## Chaetomium thermophilum PAC1 Nuclear distribution protein PAC1 [G0S3A8]

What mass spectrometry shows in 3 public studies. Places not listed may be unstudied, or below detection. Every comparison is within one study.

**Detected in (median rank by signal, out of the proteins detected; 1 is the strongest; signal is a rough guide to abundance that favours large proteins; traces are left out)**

• mycelium — #880 of 3700 (1 study)
• cultured cells — #2400 of 5000 (1 study)

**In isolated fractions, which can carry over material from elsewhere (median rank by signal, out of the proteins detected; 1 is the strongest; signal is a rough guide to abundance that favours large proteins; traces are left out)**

• cultured cells, high-molecular-weight SEC fractions — #390 of 3000 (1 study)